**Uncharacterized protein (SSHG_02455), Streptomyces albus**

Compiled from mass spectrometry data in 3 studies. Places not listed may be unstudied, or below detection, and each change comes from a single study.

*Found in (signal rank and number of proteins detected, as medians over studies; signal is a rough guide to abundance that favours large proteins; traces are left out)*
cultured cells [no. 390 of 1400 (3 studies, 130 to 830)]

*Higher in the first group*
1 copy of CYP119 vs control strain without CYP119 [Streptomyces albus cultures grown in test tubes for 1 day]: 2.7x (n=6)
3 copies of CYP119 vs control strain without CYP119 [Streptomyces albus cultures grown in test tubes for 1 day]: 2.2x (n=6)